## rhlE ATP-dependent RNA helicase RhlE in Pseudomonas putida [Q88D48]

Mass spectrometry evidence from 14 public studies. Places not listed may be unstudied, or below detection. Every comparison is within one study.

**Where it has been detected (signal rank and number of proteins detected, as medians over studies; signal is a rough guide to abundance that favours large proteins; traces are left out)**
  cultured cells; #280 of 2000 (14 studies, middle half 240 to 320)

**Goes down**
  acetate vs glucose as carbon source — Pseudomonas putida KT2440 wild-type strain cultures — 2.4× (n=3)
  CRISPRi of PP_0812, PP_0815 vs control strain — Pseudomonas putida KT2440 isoprenol-producing CRISPRi strains — 1.7× (n=3)
  CRISPRi PP_0368+PP_0437 vs control strain — Pseudomonas putida KT2440 CRISPRi strains engineered for isoprenol production — 1.7× (n=3)
  CRISPRi PP_0368+PP_0528+PP_0812 vs control strain — Pseudomonas putida KT2440 CRISPRi strains engineered for isoprenol production — 1.7× (n=3)
  CRISPRi PP_0368+PP_0751+PP_0812+PP_0815 vs control strain — Pseudomonas putida KT2440 CRISPRi strains engineered for isoprenol production — 1.5× (n=3)
  CRISPRi PP_0368+PP_0751+PP_0812 vs control strain — Pseudomonas putida KT2440 CRISPRi strains engineered for isoprenol production — 1.6× (n=3); this study has 12 more such comparisons
  0.2 mM NaF vs no NaF in crcB deletion — Pseudomonas putida KT2440 cells in early exponential growth — 1.6× (n=3)